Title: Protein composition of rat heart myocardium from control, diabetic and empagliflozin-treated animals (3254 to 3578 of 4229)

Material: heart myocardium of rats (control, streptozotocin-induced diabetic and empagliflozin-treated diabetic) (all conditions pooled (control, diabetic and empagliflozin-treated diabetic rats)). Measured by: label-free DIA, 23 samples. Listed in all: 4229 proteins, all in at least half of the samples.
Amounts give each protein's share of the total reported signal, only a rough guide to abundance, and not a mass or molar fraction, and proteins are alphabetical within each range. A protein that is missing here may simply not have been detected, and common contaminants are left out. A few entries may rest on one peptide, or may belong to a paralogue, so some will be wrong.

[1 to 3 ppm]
A0A0G2K212
A0A0G2K7L0
A0A0G2K8D6
A0A0H2UI14
Aars2 Alanine--tRNA ligase, mitochondrial
Ablim2 Actin binding LIM protein family, member 2
Abra Actin-binding Rho-activating protein
Acot5 Acyl-CoA thioesterase 5
Acot8 Acyl-coenzyme A thioesterase 8
Acss3 Acyl-CoA synthetase short-chain family member 3, mitochondrial
Actn3 Actn3 protein
Adck1 AarF domain-containing protein kinase 1
Adcy6 Adenylate cyclase type 6
Akap6 A-kinase anchor protein 6
Albfm1 Albumin superfamily member 1
Aldh16a1 Aldehyde dehydrogenase family 16 member A1
Ampd2 AMP deaminase 2
Apcs Serum amyloid P-component
Arf6 ADP-ribosylation factor 6
Arhgap21 Rho GTPase-activating protein 21
Arhgef2 Rho guanine nucleotide exchange factor 2
Arhgef37 Rho guanine nucleotide exchange factor 37
Arih2 E3 ubiquitin-protein ligase ARIH2
Arl6 ADP-ribosylation factor-like protein 6
Arpin Arpin
Art4 NAD(P)(+)--arginine ADP-ribosyltransferase
Ate1 Arginyl-tRNA--protein transferase 1
Atl3 Atlastin GTPase 3
Atp23 Mitochondrial inner membrane protease ATP23
Atp6ap1 V-type proton ATPase subunit S1
B0BNI6
B1H282
B2RZB2 Ig-like domain-containing protein
B5DER5
Bag5 BAG family molecular chaperone regulator 5
Bcl7a B-cell CLL/lymphoma 7 protein family member A
Birc6 Dual E2 ubiquitin-conjugating enzyme/E3 ubiquitin-protein ligase BIRC6
Bloc1s4 Biogenesis of lysosomal organelles complex 1 subunit 4
Bnip3 BCL2 interacting protein 3
Brcc3 Lys-63-specific deubiquitinase BRCC36
Bri3bp Bri3 binding protein
Bsdc1 BSD domain containing 1
C1qa Complement C1q subcomponent subunit A
C6 Complement component C6
C8h15orf61 Similar to human chromosome 15 open reading frame 61
Ccar2 Cell cycle and apoptosis regulator 2
Ccdc186 Coiled-coil domain containing 186
Ccdc90b Coiled-coil domain-containing protein 90B, mitochondrial
Ccny Cyclin Y
Ccpg1 Cell cycle progression 1
Cd300lg Cd300 molecule-like family member G
Cd44 CD44 antigen
Cdc42bpb Serine/threonine-protein kinase MRCK beta
Cdc42ep1 Cdc42 effector protein 1
Cdk5rap1 Mitochondrial tRNA methylthiotransferase CDK5RAP1
CEFIP Cardiac-enriched FHL2-interacting protein
Celf1 CUGBP Elav-like family member 1
Chd4 Chromodomain-helicase-DNA-binding protein 4
Ciao1 Probable cytosolic iron-sulfur protein assembly protein CIAO1
Ciao2b Cytosolic iron-sulfur assembly component 2B
Ckap5 Cytoskeleton-associated protein 5
Cnpy4 Canopy 4 homolog (Zebrafish)
Cobl Protein cordon-bleu
Cog2 Conserved oligomeric Golgi complex subunit 2
Copg2 Coatomer subunit gamma
Cox16 Cytochrome c oxidase assembly protein COX16 homolog, mitochondrial
Cpn2 Carboxypeptidase N subunit 2
Cpsf7 Cleavage and polyadenylation specificity factor subunit 7
Crppa D-ribitol-5-phosphate cytidylyltransferase
Csk Tyrosine-protein kinase CSK
Csnk1g2/Csnk1g3 Casein kinase I isoform gamma-2
Ctbs Di-N-acetylchitobiase
D3ZC54
Daam1 Dishevelled associated activator of morphogenesis 1
Dab2 Disabled homolog 2
Dbn1 Drebrin
Dcaf6 DDB1- and CUL4-associated factor 6
Ddx3x RNA helicase
Ddx42 ATP-dependent RNA helicase DDX42
Dffa DNA fragmentation factor subunit alpha
Dis3 Exosome complex exonuclease RRP44
Dkc1 H/ACA ribonucleoprotein complex subunit DKC1
Dmxl1 DmX-like protein 1
Dnajc10 DnaJ homolog subfamily C member 10
Dock9 Dedicator of cytokinesis 9
Dpf2 Double PHD fingers 2
Dpp9 dipeptidyl-peptidase IV
Dtx3l E3 ubiquitin-protein ligase
Dynlt3 Dynein light chain Tctex-type 3
Eepd1 Endonuclease/exonuclease/phosphatase family domain-containing protein 1
Efnb1 Ephrin-B1
Efnb3 Ephrin-B3
Efr3a Protein EFR3 homolog A
Egfr Receptor protein-tyrosine kinase
Eif2b4 Translation initiation factor eIF2B subunit delta
Eif2b5 Translation initiation factor eIF2B subunit epsilon
Eif4e2 Cholinergic receptor nicotinic gamma subunit
Eif4g3 Eukaryotic translation initiation factor 4 gamma, 3
Elmo1 Engulfment and cell motility 1
Emc10 ER membrane protein complex subunit 10
ENSRNOG00000065283 Ig-like domain-containing protein
ENSRNOG00000070810 Ig-like domain-containing protein
Eny2 Transcription and mRNA export factor ENY2
Erlec1 Endoplasmic reticulum lectin
Esyt2 Extended synaptotagmin-2
Exoc7 Exocyst complex component 7
F10 Coagulation factor X
Fam120b Constitutive coactivator of peroxisome proliferator-activated receptor gamma
Fbxo30 F-box only protein 30
Fcho2 F-BAR domain only protein 2
Fermt3 FERM domain containing kindlin 3
Fkbp15 peptidylprolyl isomerase
Fnbp1 Formin-binding protein 1
Focad Focadhesin
Fry Furry-like protein
Ganc Glucosidase, alpha; neutral C
Gbf1 Golgi brefeldin A resistant guanine nucleotide exchange factor 1
Gbp3 Guanylate binding protein 3
Gbp7 Guanylate binding protein 7
Gfm2 Ribosome-releasing factor 2, mitochondrial
Gfpt2 Glutamine--fructose-6-phosphate aminotransferase [isomerizing] 2
Gmpr2 GMP reductase
Golga2 Golgin subfamily A member 2
Gpaa1 GPI-anchor transamidase component GPAA1
Gsta2 Glutathione S-transferase alpha-2
Gstm4 Glutathione S-transferase Mu 4
Gucy1b1 Guanylate cyclase soluble subunit beta-1
Hbq1b Globin d1
Hcfc1 Host cell factor 1
Hmgb3 High mobility group protein B3
Hnrnpa0 Heterogeneous nuclear ribonucleoprotein A0
Hnrnpll Heterogeneous nuclear ribonucleoprotein L-like
Hsd17b11 Estradiol 17-beta-dehydrogenase 11
Hspa2 Heat shock-related 70 kDa protein 2
Hycc1 Hyccin PI4KA lipid kinase complex subunit 1
Inf2 Inverted formin-2
Ipo4 Importin 4
Iqgap2 IQ motif containing GTPase activating protein 2
Itch E3 ubiquitin-protein ligase
Itga9 Integrin subunit alpha 9
Itgb3 Integrin beta-3
Itm2b Integral membrane protein 2B
Itsn2 Intersectin 2
Kcnj5 G protein-activated inward rectifier potassium channel 4
Klc2 Kinesin light chain
Klkb1 Plasma kallikrein
Lamp2 Lysosome-associated membrane glycoprotein 2
Larp1 La ribonucleoprotein 1, translational regulator
Limd1 LIM domain-containing protein 1
Lipt1 Lipoyl amidotransferase LIPT1, mitochondrial
Llgl2 LLGL scribble cell polarity complex component 2
Lonp2 Lon protease homolog 2, peroxisomal
Lrrc14b Leucine rich repeat containing 14B
Lsm1 U6 snRNA-associated Sm-like protein LSm1
Ltbp4 Latent-transforming growth factor beta-binding protein 4
Lyn Tyrosine-protein kinase Lyn
M0R7E6
M0RCY7
Map1b Microtubule-associated protein 1B
Map1s Microtubule-associated protein 1S
Mboat7 Leukocyte receptor cluster member 4
Mcfd2 Multiple coagulation factor deficiency protein 2 homolog
Mettl17 Ribosome assembly protein METTL17, mitochondrial
Mettl27 Methyltransferase like 27
Micall1 MICAL-like protein 1
Mpp7 MAGUK p55 subfamily member 7
Mpz Myelin protein P0
Mrpl42 Large ribosomal subunit protein mL42
Mtmr1 phosphatidylinositol-3,5-bisphosphate 3-phosphatase
Mtr Methionine synthase
Myot Myotilin
Naa25 N-alpha-acetyltransferase 25, NatB auxiliary subunit
Nap1l5 Nucleosome assembly protein 1-like 5
Nckap1 Nck-associated protein 1
Necap2 Adaptin ear-binding coat-associated protein 2
Nfix Nuclear factor 1
Ngly1 Peptide-N(4)-(N-acetyl-beta-glucosaminyl)asparagine amidase
Nmd3 60S ribosomal export protein NMD3
Nmral1 NmrA-like family domain-containing protein 1
Nos3 Nitric oxide synthase 3
Nsun4 5-cytosine rRNA methyltransferase NSUN4
Nub1 Negative regulator of ubiquitin-like proteins 1
Nubp2 Cytosolic Fe-S cluster assembly factor NUBP2
Nup205 Nucleoporin 205
Nup58 Nucleoporin p58/p45
Nup93 Nuclear pore complex protein Nup93
O88321
Odr4 Protein odr-4 homolog
Osbpl6 Oxysterol-binding protein
Otud4 ubiquitinyl hydrolase 1
Pacs1 Phosphofurin acidic cluster sorting protein 1
Pank2 Pantothenate kinase 2
Pard3b Par-3 family cell polarity regulator beta
Pcid2 PCI domain-containing protein 2
Pck2 Phosphoenolpyruvate carboxykinase [GTP], mitochondrial
Pcnp PEST proteolytic signal-containing nuclear protein
Pde2a cGMP-dependent 3',5'-cyclic phosphodiesterase
Pdp2 [Pyruvate dehydrogenase [acetyl-transferring]]-phosphatase 2, mitochondrial
Pdxdc1 Pyridoxal-dependent decarboxylase domain-containing protein 1
Pdxk Pyridoxal kinase
Pex14 Peroxisomal membrane protein PEX14
Pfkfb2 6-phosphofructo-2-kinase/fructose-2,6-bisphosphatase 2
Pgam5 Serine/threonine-protein phosphatase PGAM5, mitochondrial
Phf24 Gai-interacting protein
Pip4p2 Type 2 phosphatidylinositol 4,5-bisphosphate 4-phosphatase
Pkp4 Plakophilin 4
Plbd2 Putative phospholipase B-like 2
Plekha5 Pleckstrin homology domain containing A5
Plekhf2 Pleckstrin homology domain-containing family F member 2
Plscr3 Phospholipid scramblase 3
Pml PML nuclear body scaffold
Pnpla2 Patatin-like phospholipase domain-containing protein 2
Poglut3 Protein O-glucosyltransferase 3
Polr2a DNA-directed RNA polymerase subunit
Polr2b DNA-directed RNA polymerase subunit beta
Ppip5k1 Inositol hexakisphosphate and diphosphoinositol-pentakisphosphate kinase 1
Ppip5k2 Inositol hexakisphosphate and diphosphoinositol-pentakisphosphate kinase
Ppp1r14a Protein phosphatase 1 regulatory subunit 14A
Ppp2r5d Serine/threonine-protein phosphatase 2A 56 kDa regulatory subunit
Ppp2r5e Serine/threonine-protein phosphatase 2A 56 kDa regulatory subunit
Ppp6r2 Protein phosphatase 6, regulatory subunit 2
Ppp6r3 Protein phosphatase 6, regulatory subunit 3
Prkcd Protein kinase C delta type
Prkg1 cGMP-dependent protein kinase
Ptbp2 Polypyrimidine tract-binding protein 2
Ptk2 Focal adhesion kinase 1
Q4QQS6
Q5U355
Q9JK93 Agrin
Rab4b Ras-related protein Rab-4B
Rabgap1 RAB GTPase activating protein 1
Rabl6 RAB, member RAS oncogene family-like 6
Ralgapa1 Ral GTPase-activating protein subunit alpha-1
Raph1 Ras association (RalGDS/AF-6) and pleckstrin homology domains 1
Rbfa Ribosome binding factor A
Rbm20 RNA-binding protein 20
Rbm3 RNA-binding protein 3
Rbms2 RNA binding motif, single stranded interacting protein 2
Rgs6 Regulator of G-protein signaling 6
Rig1 RNA helicase
Rilpl1 RILP-like protein 1
Rnmt mRNA cap guanine-N(7) methyltransferase
Rnps1 RNA-binding protein with serine-rich domain 1
Rpl7l1 Ribosomal protein L7-like 1
Rraga Ras-related GTP-binding protein A
Sart1 U4/U6.U5 tri-snRNP-associated protein 1
Scamp2 Secretory carrier-associated membrane protein
Scrn1 Secernin-1
Sec16a Protein transport protein sec16
Sec63 Translocation protein SEC63 homolog
Serinc3 Serine incorporator 3
Serpina10 Protein Z-dependent protease inhibitor
Setd3 Actin-histidine N-methyltransferase
Sirpa Tyrosine-protein phosphatase non-receptor type substrate 1
Skic3 SKI3 subunit of superkiller complex
Skic8 Superkiller complex protein 8
Slc25a46 Mitochondrial outer membrane protein SLC25A46
Slc28a2 Sodium/nucleoside cotransporter 2
Slc3a2 Amino acid transporter heavy chain SLC3A2
Slc43a1 Solute carrier family 43 member 1
Smarcc2 SWI/SNF related, matrix associated, actin dependent regulator of chromatin, subfamily c, member 2
Snrnp200 U5 small nuclear ribonucleoprotein 200 kDa helicase
Snx1 Sorting nexin-1
Snx4 Sorting nexin-4
Snx9 Sorting nexin
Srp54 Signal recognition particle subunit SRP54
Srsf11 Serine and arginine rich splicing factor 11
Stag1 Cohesin subunit SA
Stam Signal transducing adaptor molecule
Stat2 Signal transducer and activator of transcription
Strip2 Striatin interacting protein 2
Stx8 Syntaxin-8
Styxl2 Serine/threonine/tyrosine interacting like 2
Sugp2 SURP and G patch domain containing 2
Sun1 Sad1 and UNC84 domain containing 1
Swap70 Switching B-cell complex subunit SWAP70
Syne1 Nesprin-1
Tanc1 Protein TANC1
Tbc1d9b TBC1 domain family member 9B
Tbcd Tubulin-specific chaperone D
Tcaim T-cell activation inhibitor, mitochondrial
Tdrkh Tudor and KH domain containing
Tfcp2 Transcription factor CP2
Tgfb1i1 Transforming growth factor beta-1-induced transcript 1 protein
Thrap3 Thyroid hormone receptor-associated protein 3
Tial1 Nucleolysin TIAR
Timmdc1 Complex I assembly factor TIMMDC1, mitochondrial
Tm9sf4 Transmembrane 9 superfamily member 4
Tmcc1 Transmembrane and coiled-coil domain family 1
Tmem135 Transmembrane protein 135
Tmtc3 dolichyl-phosphate-mannose--protein mannosyltransferase
Tnfaip8 Tumor necrosis factor alpha-induced protein 8
Tns2 Tensin 2
Tpk1 Thiamine pyrophosphokinase
Tram1 Translocating chain-associated membrane protein 1
Trappc11 Trafficking protein particle complex subunit 11
Trappc12 Trafficking protein particle complex subunit 12
Trappc8 Trafficking protein particle complex subunit 8
Trim50 E3 ubiquitin-protein ligase TRIM50
Tsc22d4 TSC22 domain family protein 4
Ttl Tubulin--tyrosine ligase
Ttll12 Tubulin tyrosine ligase like 12
Ube2g1 Ubiquitin-conjugating enzyme E2 G1
Ubl7 Ubiquitin-like protein 7
Ubqln2 Ubiquilin 2
Uchl5 Ubiquitin carboxyl-terminal hydrolase
Ufl1 E3 UFM1-protein ligase 1
Upf2 Regulator of nonsense transcripts 2
Uqcc4 Ubiquinol-cytochrome c reductase complex assembly factor 4
Uros Uroporphyrinogen III synthase
Usp12/Usp46 Ubiquitin carboxyl-terminal hydrolase 12
Usp2 Ubiquitin carboxyl-terminal hydrolase 2
Usp39 Ubiquitin carboxyl-terminal hydrolase 39
Vcpip1 Deubiquitinating protein VCPIP1
Vkorc1l1 Vitamin K epoxide reductase complex subunit 1-like protein 1
Vps35l VPS35 endosomal protein-sorting factor-like
Vps45 Vacuolar protein sorting-associated protein 45
Wdr26 WD repeat-containing protein 26
Wdr37 WD repeat-containing protein 37
Xpnpep2 Xaa-Pro aminopeptidase 2
Xpo7 Exportin 7
Ykt6 Synaptobrevin homolog YKT6
Yrdc Threonylcarbamoyl-AMP synthase
Ythdf2 YTH domain-containing family protein
Zfand2b AN1-type zinc finger protein 2B